== Paracoccidioides brasiliensis PADG_00333 40S ribosomal protein S16 [C1G0E3] ==

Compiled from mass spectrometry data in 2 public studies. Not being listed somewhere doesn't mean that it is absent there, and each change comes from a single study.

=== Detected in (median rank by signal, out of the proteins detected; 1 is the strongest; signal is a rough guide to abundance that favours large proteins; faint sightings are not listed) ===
- cultured cells [#290 of 1800 (1 study)]
- yeast cells [#420 of 1200 (1 study)]

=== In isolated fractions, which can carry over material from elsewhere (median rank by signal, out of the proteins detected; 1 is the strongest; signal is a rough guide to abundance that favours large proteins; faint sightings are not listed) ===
- cultured cells, extracellular vesicles [#97 of 660 (1 study)]